# Shigella flexneri M90T proteome after deletion of the poly(A) polymerase gene pcnB

PcnB is the main bacterial poly(A) polymerase. Adding poly(A) tails marks RNAs for decay, including the small antisense RNAs that control replication of some plasmids, so pcnB mutants can carry plasmids at altered copy number. Wild-type and pcnB-deleted Shigella flexneri M90T were grown in LB broth at 37 °C, and whole-cell proteomes were compared.

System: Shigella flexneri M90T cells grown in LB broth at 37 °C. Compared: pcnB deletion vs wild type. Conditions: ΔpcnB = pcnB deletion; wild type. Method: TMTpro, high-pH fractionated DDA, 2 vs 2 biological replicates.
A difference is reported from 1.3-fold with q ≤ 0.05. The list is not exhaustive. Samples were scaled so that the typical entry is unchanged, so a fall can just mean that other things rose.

Of 2073 proteins tested, 33 were higher and 139 lower in “ΔpcnB” than in “wild type”.

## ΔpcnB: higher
- glutamine--fructose-6-phosphate transaminase(isomerizing) (glmS) [QCC33547.1] [1.9-fold, 2/2 agree, q=0.0006]
- selenium metabolism membrane protein YedE/FdhT (yedE) [QCC31329.1] [1.9-fold, 2/2 agree, q=0.0007]
- PTS trehalose transporter subunit IIBC (treB) [QCC33144.1] [1.9-fold, 2/2 agree, q=0.0006]
- alpha,alpha-phosphotrehalase (treC) [QCC33143.1] [1.9-fold, 2/2 agree, q=0.0006]
- ribosome modulation factor (EKN05_011565) [QCC32160.1] [1.9-fold, 2/2 agree, q=0.006]
- cation/acetate symporter ActP (actP) [QCC33231.1] [1.9-fold, 2/2 agree, q=0.003]
- hypothetical protein (EKN05_019250) [QCC33396.1] [1.8-fold, 2/2 agree, q=0.05]
- protein YdjY (ydjY) [QCC31721.1] [1.7-fold, 2/2 agree, q=0.006]
- cytochrome bd-II oxidase subunit 1 (appC) [QCC32135.1] [1.7-fold, 2/2 agree, q=0.01]
- trp operon repressor (trpR) [QCC33002.1] [1.6-fold, 2/2 agree, q=0.03]
- outer membrane lipoprotein Slp (slp) [QCC34277.1] [1.6-fold, 2/2 agree, q=0.01]
- anti-adapter protein IraP (iraP) [QCC32680.1] [1.5-fold, 2/2 agree, q=0.02]
- tryptophanase (tnaA) [QCC33502.1] [1.5-fold, 2/2 agree, q=0.007]
- N-acetylmannosamine kinase (EKN05_022830) [QCC33998.1] [1.5-fold, 2/2 agree, q=0.002]
- anaerobic ribonucleoside-triphosphate reductase (nrdD) [QCC33142.1] [1.5-fold, 2/2 agree, q=0.02]
- glutaminase (EKN05_014250) [QCC32574.1] [1.5-fold, 2/2 agree, q=0.004]
- FAD-binding oxidoreductase (EKN05_009630) [QCC31843.1] [1.5-fold, 2/2 agree, q=0.04]
- 2-amino-4-hydroxy-6-hydroxymethyldihydropteridinediphosphokinase (folK) [QCC32880.1] [1.5-fold, 2/2 agree, q=0.004]
- DUF1043 family protein (EKN05_022770) [QCC33987.1] [1.4-fold, 2/2 agree, q=0.005]
- DUF485 domain-containing protein (EKN05_018200) [QCC33232.1] [1.4-fold, 2/2 agree, q=0.02]
- Sec-independent protein translocase subunit TatB (tatB) [QCC33624.1] [1.4-fold, 2/2 agree, q=0.007]
- DUF551 domain-containing protein (EKN05_015340) [QCC32761.1] [1.4-fold, 2/2 agree, q=0.02]
- damage-inducible protein DinI (EKN05_004950) [QCC31175.1] [1.4-fold, 2/2 agree, q=0.004]
- DNA-binding transcriptional regulator GadX (gadX) [QCC33355.1] [1.4-fold, 2/2 agree, q=0.007]
- DUF1040 family protein (EKN05_020750) [QCC33638.1] [1.4-fold, 2/2 agree, q=0.005]
- N-acetylmannosamine-6-phosphate 2-epimerase (EKN05_022825) [QCC33997.1] [1.4-fold, 2/2 agree, q=0.005]
- F0F1 ATP synthase subunit B (atpF) [QCC33540.1] [1.4-fold, 2/2 agree, q=0.01]
- fumarate reductase subunit FrdC (frdC) [QCC33095.1] [1.3-fold, 2/2 agree, q=0.03]
- hypothetical protein (EKN05_015595) [QCC32806.1] [1.3-fold, 2/2 agree, q=0.006]
- anaerobic ribonucleoside-triphosphatereductase-activating protein (nrdG) [QCC33141.1] [1.3-fold, 2/2 agree, q=0.01]
- molybdenum cofactor biosynthesis protein B (moaB) [QCC32327.1] [1.3-fold, 2/2 agree, q=0.04]
- HTH-type transcriptional regulator (EKN05_021360) [QCC33735.1] [1.3-fold, 2/2 agree, q=0.007]
- RNA polymerase sigma factor RpoS (rpoS) [QCC30682.1] [1.3-fold, 2/2 agree, q=0.007]

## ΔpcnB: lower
- type III secretion system needle complex protein (EKN05_024725) [QCC34415.1] [6-fold, 2/2 agree, q=0.001]
- ANR family transcriptional regulator (EKN05_024195) [QCC34355.1] [4.4-fold, 2/2 agree, q=0.0003]
- hypothetical protein (EKN05_023905) [QCC34452.1] [3.8-fold, 2/2 agree, q=0.0006]
- polynucleotide adenylyltransferase PcnB (pcnB) [QCC32879.1] [3.5-fold, 2/2 agree, q=0.0003]
- autotransporter outer membrane beta-barreldomain-containing protein (EKN05_024500) [QCC34387.1] [2.9-fold, 2/2 agree, q=0.0003]
- ribosome hibernation promoting factor (EKN05_022900) [QCC34009.1] [2.7-fold, 2/2 agree, q=0.003]
- omptin family outer membrane protease IcsP (icsP) [QCC34454.1] [2.6-fold, 2/2 agree, q=0.0005]
- phosphatase PAP2 family protein (EKN05_024040) [QCC34340.1] [2.5-fold, 2/2 agree, q=0.0006]
- Virulence regulon transcriptional activator VirB (EKN05_024800) [QCC34429.1] [2.4-fold, 2/2 agree, q=0.0005]
- type III secretion system effectorphosphothreonine lyase (EKN05_024000) [QCC34336.1] [2.4-fold, 2/2 agree, q=0.0006]
- type III secretion apparatus protein OrgA/MxiK (EKN05_024710) [QCC34462.1] [2.3-fold, 2/2 agree, q=0.0005]
- type III secretion system needle tip complexprotein SipB (sipB) [QCC34424.1] [2.3-fold, 2/2 agree, q=0.0005]
- Virulence protein IcsB (EKN05_024755) [QCC34420.1] [2.3-fold, 2/2 agree, q=0.0005]
- EKN05_024705 [QCC34412.1] [2.2-fold, 2/2 agree, q=0.0005]
- hypothetical protein (EKN05_023985) [QCC34335.1] [2.2-fold, 2/2 agree, q=0.0006]
- type II toxin-antitoxin system RelB/DinJ familyantitoxin (EKN05_024445) [QCC34383.1] [2.2-fold, 2/2 agree, q=0.002]
- IpaC/SipC family type III secretion systemeffector (EKN05_024780) [QCC34425.1] [2.1-fold, 2/2 agree, q=0.0006]
- invasin IpaA (EKN05_024790) [QCC34427.1] [2.1-fold, 2/2 agree, q=0.0006]
- hypothetical protein (EKN05_023710) [QCC34308.1] [2.1-fold, 2/2 agree, q=0.0006]
- hypothetical protein (EKN05_023555) [QCC34295.1] [2.1-fold, 2/2 agree, q=0.0006]
- type III secretion system needle tip complexprotein IpaD (ipaD) [QCC34426.1] [2.1-fold, 2/2 agree, q=0.0006]
- nitrite reductase small subunit NirD (nirD) [QCC33881.1] [2.1-fold, 2/2 agree, q=0.008]
- ShET2/EspL2 family type III secretion systemeffector toxin (EKN05_024005) [QCC34337.1] [2-fold, 2/2 agree, q=0.01]
- protein IpgF (EKN05_024735) [QCC34417.1] [2-fold, 2/2 agree, q=0.0006]
- FliI/YscN family ATPase (EKN05_024665) [QCC34404.1] [2-fold, 2/2 agree, q=0.0006]
- YopN family type III secretion system gatekeepersubunit (EKN05_024680) [QCC34407.1] [2-fold, 2/2 agree, q=0.0006]
- hypothetical protein (EKN05_023925) [QCC34331.1] [2-fold, 2/2 agree, q=0.0006]
- acid-activated periplasmic chaperone HdeB (hdeB) [QCC33742.1] [2-fold, 2/2 agree, q=0.01]
- type III secretion system effector inositolphosphate phosphatase (EKN05_024745) [QCC34419.1] [1.9-fold, 2/2 agree, q=0.0006]
- hypothetical protein (EKN05_024840) [QCC34434.1] [1.9-fold, 2/2 agree, q=0.0006]
- hypothetical protein (EKN05_024625) [QCC34396.1] [1.9-fold, 2/2 agree, q=0.004]
- surface presentation of antigens protein SpaM (spaM) [QCC34403.1] [1.9-fold, 2/2 agree, q=0.0009]
- EscV/YscV/HrcV family type III secretion systemexport apparatus protein (EKN05_024675) [QCC34406.1] [1.9-fold, 2/2 agree, q=0.0006]
- Mxi-Spa secretion machinery protein MxiL (EKN05_024700) [QCC34411.1] [1.9-fold, 2/2 agree, q=0.001]
- nitrite reductase large subunit (EKN05_022185) [QCC33882.1] [1.9-fold, 2/2 agree, q=0.007]
- cysteine protease (EKN05_024505) [QCC34388.1] [1.8-fold, 2/2 agree, q=0.0006]
- EscJ/YscJ/HrcJ family type III secretion innermembrane ring protein (EKN05_024715) [QCC34413.1] [1.8-fold, 2/2 agree, q=0.0006]
- chaperone protein IpgA (EKN05_024760) [QCC34421.1] [1.8-fold, 2/2 agree, q=0.0006]
- type III secretion system effector cysteineprotease IpaJ (ipaJ) [QCC34430.1] [1.8-fold, 2/2 agree, q=0.0006]
- EscC/YscC/HrcC family type III secretion systemouter membrane ring protein (EKN05_024685) [QCC34408.1] [1.8-fold, 2/2 agree, q=0.0006]
- D-alanyl-D-alanine-carboxypeptidase/endopeptidaseAmpH (ampH) [QCC32686.1] [1.8-fold, 2/2 agree, q=0.02]
- carbohydrate transporter (EKN05_024260) [QCC34457.1] [1.8-fold, 2/2 agree, q=0.0006]
- AraC family transcriptional activator MxiE (mxiE) [QCC34410.1] [1.8-fold, 2/2 agree, q=0.0006]
- AraC family invasion system transcriptionalregulator VirF (virF) [QCC34318.1] [1.8-fold, 2/2 agree, q=0.0007]
- helix-turn-helix domain-containing protein (EKN05_024690) [QCC34409.1] [1.8-fold, 2/2 agree, q=0.0006]
- surface presentation of antigens protein SpaN (EKN05_024655) [QCC34402.1] [1.7-fold, 2/2 agree, q=0.0007]
- type III secretion system chaperone (EKN05_024740) [QCC34418.1] [1.7-fold, 2/2 agree, q=0.0007]
- anaerobic glycerol-3-phosphate dehydrogenasesubunit C (glpC) [QCC31061.1] [1.7-fold, 2/2 agree, q=0.002]
- GrxA family glutaredoxin (EKN05_012210) [QCC32263.1] [1.7-fold, 2/2 agree, q=0.02]
- DUF1315 family protein (EKN05_008965) [QCC31745.1] [1.7-fold, 2/2 agree, q=0.02]
- EscR/YscR/HrcR family type III secretion systemexport apparatus protein (EKN05_024645) [QCC34400.1] [1.7-fold, 2/2 agree, q=0.007]
- VOC family metalloprotein YjdN (yjdN) [QCC33249.1] [1.7-fold, 2/2 agree, q=0.0008]
- replication regulatory protein RepA (repA) [QCC34349.1] [1.7-fold, 2/2 agree, q=0.0008]
- NADP-specific glutamate dehydrogenase (EKN05_008865) [QCC31732.1] [1.7-fold, 2/2 agree, q=0.004]
- ribonuclease E inhibitor RraB (rraB) [QCC33156.1] [1.7-fold, 2/2 agree, q=0.001]
- phosphatase PAP2 family protein (EKN05_024455) [QCC34385.1] [1.7-fold, 2/2 agree, q=0.005]
- protein IpgB (EKN05_024765) [QCC34422.1] [1.7-fold, 2/2 agree, q=0.001]
- type-F conjugative transfer system pilinacetylase TraX (traX) [QCC34357.1] [1.6-fold, 2/2 agree, q=0.005]
- protein MxiG (EKN05_024730) [QCC34416.1] [1.6-fold, 2/2 agree, q=0.001]
- surface presentation of antigens protein SpaK (EKN05_024670) [QCC34405.1] [1.6-fold, 2/2 agree, q=0.001]
- type III secretion system translocator chaperoneSicA (sicA) [QCC34423.1] [1.6-fold, 2/2 agree, q=0.001]
- protein SlyX (EKN05_022280) [QCC33899.1] [1.6-fold, 2/2 agree, q=0.007]
- virulence factor VirK (virK) [QCC34365.1] [1.6-fold, 2/2 agree, q=0.001]
- acetylornithine deacetylase (argE) [QCC33323.1] [1.6-fold, 2/2 agree, q=0.001]
- propionate kinase (tdcD) [QCC34077.1] [1.6-fold, 2/2 agree, q=0.03]
- DNA gyrase inhibitor YacG (yacG) [QCC32911.1] [1.6-fold, 2/2 agree, q=0.009]
- bifunctional UDP-sugar hydrolase/5'-nucleotidase (EKN05_024485) [QCC34386.1] [1.6-fold, 2/2 agree, q=0.001]
- heat shock chaperone IbpB (ibpB) [QCC33483.1] [1.6-fold, 2/2 agree, q=0.002]
- surface presentation of antigens protein SpaO (EKN05_024650) [QCC34401.1] [1.5-fold, 2/2 agree, q=0.04]
- serine protease autotransporter toxin SepA (sepA) [QCC34306.1] [1.5-fold, 2/2 agree, q=0.002]
- bifunctional acetaldehyde-CoA/alcoholdehydrogenase (adhE) [QCC31901.1] [1.5-fold, 2/2 agree, q=0.007]
- EscU/YscU/HrcU family type III secretion systemexport apparatus switch protein (EKN05_024630) [QCC34397.1] [1.5-fold, 2/2 agree, q=0.002]
- plasmid stabilization protein (EKN05_024435) [QCC34381.1] [1.5-fold, 2/2 agree, q=0.002]
- hydrolase (EKN05_011930) [QCC32216.1] [1.5-fold, 2/2 agree, q=0.004]
- YoeB-YefM toxin-antitoxin system antitoxin YefM (yefM) [QCC31257.1] [1.5-fold, 2/2 agree, q=0.03]
- hypothetical protein (EKN05_023585) [QCC34297.1] [1.5-fold, 2/2 agree, q=0.002]
- acyl carrier protein (acpP) [QCC32034.1] [1.5-fold, 2/2 agree, q=0.009]
- GNAT family N-acetyltransferase (EKN05_023495) [QCC34290.1] [1.4-fold, 2/2 agree, q=0.003]
- glutamate decarboxylase (EKN05_018980) [QCC33354.1] [1.4-fold, 2/2 agree, q=0.007]
- ferrous iron transporter A (feoA) [QCC33841.1] [1.4-fold, 2/2 agree, q=0.008]
- N-acetyl-gamma-glutamyl-phosphate reductase (argC) [QCC33322.1] [1.4-fold, 2/2 agree, q=0.006]
- heat shock chaperone IbpA (ibpA) [QCC33484.1] [1.4-fold, 2/2 agree, q=0.003]
- diaminopimelate decarboxylase (lysA) [QCC30545.1] [1.4-fold, 2/2 agree, q=0.007]
- ribonuclease T (EKN05_007745) [QCC31558.1] [1.4-fold, 2/2 agree, q=0.007]
- glutamate decarboxylase (EKN05_007420) [QCC31515.1] [1.4-fold, 2/2 agree, q=0.007]
- sulfate ABC transporter substrate-bindingprotein (EKN05_021090) [QCC33693.1] [1.4-fold, 2/2 agree, q=0.004]
- RNA chaperone/antiterminator CspA (cspA) [QCC33736.1] [1.4-fold, 2/2 agree, q=0.01]
- DUF882 domain-containing protein (EKN05_011725) [QCC32186.1] [1.4-fold, 2/2 agree, q=0.01]
- integrase (EKN05_001480) [QCC30606.1] [1.4-fold, 2/2 agree, q=0.006]
- 16S rRNA (guanine(527)-N(7))-methyltransferaseRsmG (rsmG) [QCC33537.1] [1.4-fold, 2/2 agree, q=0.007]
- cell division protein CpoB (cpoB) [QCC32475.1] [1.4-fold, 2/2 agree, q=0.05]
- iron/manganese ABC transporter ATP-bindingprotein SitB (sitB) [QCC31792.1] [1.4-fold, 2/2 agree, q=0.009]
- lipopolysaccharide kinase InaA (inaA) [QCC31066.1] [1.4-fold, 2/2 agree, q=0.03]
- catalase HPII (katE) [QCC31705.1] [1.4-fold, 2/2 agree, q=0.004]
- glycerol-3-phosphate dehydrogenase subunit GlpB (glpB) [QCC31062.1] [1.4-fold, 2/2 agree, q=0.01]
- Rho-binding antiterminator (rof) [QCC32837.1] [1.4-fold, 2/2 agree, q=0.004]
- RNA polymerase sigma factor RpoH (rpoH) [QCC33793.1] [1.4-fold, 2/2 agree, q=0.004]
- glycerol-3-phosphate dehydrogenase (EKN05_021875) [QCC33821.1] [1.4-fold, 2/2 agree, q=0.006]
- inverse autotransporter invasin YchO (ychO) [QCC31917.1] [1.4-fold, 2/2 agree, q=0.008]
- superoxide dismutase (sodC) [QCC31564.1] [1.4-fold, 2/2 agree, q=0.005]
- Fe(2+) transporter permease subunit FeoB (feoB) [QCC33840.1] [1.4-fold, 2/2 agree, q=0.01]
- biopolymer transporter ExbB (exbB) [QCC30432.1] [1.4-fold, 2/2 agree, q=0.004]
- 5-(carboxyamino)imidazole ribonucleotidesynthase (purK) [QCC32556.1] [1.4-fold, 2/2 agree, q=0.005]
- LbetaH domain-containing protein (EKN05_007175) [QCC31481.1] [1.4-fold, 2/2 agree, q=0.03]
- 1-phosphofructokinase (fruK) [QCC31126.1] [1.4-fold, 2/2 agree, q=0.005]
- E3 ubiquitin--protein ligase (EKN05_024115) [QCC34344.1] [1.4-fold, 2/2 agree, q=0.005]
- T3SS effector E3 ubiquitin-protein ligaseIpaH7.8 (ipaH7.8) [QCC34301.1] [1.4-fold, 2/2 agree, q=0.005]
- VOC family protein (EKN05_007155) [QCC31477.1] [1.4-fold, 2/2 agree, q=0.005]
- ferritin-like domain-containing protein (EKN05_009875) [QCC31886.1] [1.4-fold, 2/2 agree, q=0.007]
- ferritin-like domain-containing protein (EKN05_009880) [QCC31887.1] [1.4-fold, 2/2 agree, q=0.007]
- bifunctional GTP (spoT) [QCC33441.1] [1.4-fold, 2/2 agree, q=0.005]
- DUF1428 domain-containing protein (EKN05_014400) [QCC32603.1] [1.4-fold, 2/2 agree, q=0.005]
- T3SS effector E3 ubiquitin-protein ligaseIpaH9.8 (ipaH9.8) [QCC34458.1] [1.4-fold, 2/2 agree, q=0.005]
- glutathione-dependent disulfide-bondoxidoreductase (yghU) [QCC30447.1] [1.4-fold, 2/2 agree, q=0.007]
- HTH-type transcriptional regulator MalT (malT) [QCC33828.1] [1.4-fold, 2/2 agree, q=0.01]
- ferrichrome porin FhuA (fhuA) [QCC32872.1] [1.4-fold, 2/2 agree, q=0.005]
- E3 ubiquitin--protein ligase (EKN05_004935) [QCC31172.1] [1.4-fold, 2/2 agree, q=0.005]
- cytochrome c peroxidase (EKN05_018975) [QCC33353.1] [1.4-fold, 2/2 agree, q=0.02]
- E3 ubiquitin--protein ligase (EKN05_002080) [QCC30702.1] [1.3-fold, 2/2 agree, q=0.005]
- Grx4 family monothiol glutaredoxin (EKN05_007725) [QCC31555.1] [1.3-fold, 2/2 agree, q=0.02]
- glutamate:gamma-aminobutyrate antiporter (gadC) [QCC31514.1] [1.3-fold, 2/2 agree, q=0.05]
- cell-envelope stress modulator CpxP (cpxP) [QCC34273.1] [1.3-fold, 2/2 agree, q=0.04]
- glycosyltransferase family 1 protein (EKN05_024255) [QCC34366.1] [1.3-fold, 2/2 agree, q=0.007]
- PTS fructose transporter subunit IIBC (fruA) [QCC31127.1] [1.3-fold, 2/2 agree, q=0.006]
- invasion protein (EKN05_012665) [QCC32342.1] [1.3-fold, 2/2 agree, q=0.006]
- TonB system transport protein ExbD (exbD) [QCC30433.1] [1.3-fold, 2/2 agree, q=0.01]
- isocitrate lyase (aceA) [QCC33282.1] [1.3-fold, 2/2 agree, q=0.04]
- 30S ribosomal protein S12 methylthiotransferaseRimO (rimO) [QCC32278.1] [1.3-fold, 2/2 agree, q=0.006]
- agmatinase (speB) [QCC30485.1] [1.3-fold, 2/2 agree, q=0.006]
- DUF3313 domain-containing protein (EKN05_007190) [QCC31483.1] [1.3-fold, 2/2 agree, q=0.006]
- ATP-dependent RNA helicase DbpA (dbpA) [QCC31455.1] [1.3-fold, 2/2 agree, q=0.02]
- sulfofructose kinase (yihV) [QCC33664.1] [1.3-fold, 2/2 agree, q=0.05]
- 6-phosphofructokinase (pfkA) [QCC33692.1] [1.3-fold, 2/2 agree, q=0.006]
- DUF1508 domain-containing protein (EKN05_005165) [QCC31205.1] [1.3-fold, 2/2 agree, q=0.007]
- lysine 6-monooxygenase (EKN05_019665) [QCC33459.1] [1.3-fold, 2/2 agree, q=0.01]
- UDP-glucose--(galactosyl) LPSalpha1,2-glucosyltransferase (EKN05_019400) [QCC33419.1] [1.3-fold, 2/2 agree, q=0.03]
- sn-glycerol-3-phosphate ABC transportersubstrate-binding protein UgpB (ugpB) [QCC33801.1] [1.3-fold, 2/2 agree, q=0.007]
- hypothetical protein (EKN05_024270) [QCC34368.1] [1.3-fold, 2/2 agree, q=0.007]
- fused PTS fructose transporter subunit IIA/HPrprotein (EKN05_004640) [QCC31125.1] [1.3-fold, 2/2 agree, q=0.007]

Many of the proteins that decrease are encoded on the virulence plasmid: the regulators VirF and VirB, type III secretion apparatus parts, the Ipa effectors and IcsB. Other plasmid proteins such as a RelB/DinJ-family antitoxin, an autotransporter and several hypothetical proteins fall too. These data alone cannot say whether this reflects lower plasmid copy number or altered regulation of the virulence genes.